Title: afmid – Kynurenine formamidase, Danio rerio

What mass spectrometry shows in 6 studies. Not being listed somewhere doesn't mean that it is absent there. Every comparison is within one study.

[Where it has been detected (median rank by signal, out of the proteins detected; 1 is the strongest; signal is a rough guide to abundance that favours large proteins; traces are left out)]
• liver	rank 540 of 5200 (1 study)
• sperm	rank 1200 of 4700 (1 study)
• embryo	rank 1500 of 3800 (1 study)
• atrium	rank 2800 of 5300 (1 study)
• ventricle	rank 3100 of 5000 (1 study)
• PAC2 cells	rank 3600 of 6400 (1 study)
• larval trunk	rank 3900 of 6800 (1 study)